# Trypanosoma cruzi TCDM_08356 (C2 NT-type domain-containing protein) [V5BH01]

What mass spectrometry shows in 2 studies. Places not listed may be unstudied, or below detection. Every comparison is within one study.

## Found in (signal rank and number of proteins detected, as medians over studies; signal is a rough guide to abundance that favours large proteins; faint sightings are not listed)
  cultured cells (Trypanosoma cruzi with Rattus norvegicus)	no. 710 of 3100 (1 study)
  cultured cells	no. 1100 of 3400 (2 studies, 950 to 1300)

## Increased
  Trypanosoma cruzi Sylvio X10 amastigotes purified from infected H9-C2 cardiomyocyte cultures vs Trypanosoma cruzi Sylvio X10 epimastigotes from axenic culture | amastigotes vs epimastigotes | 1.4-fold (n=4)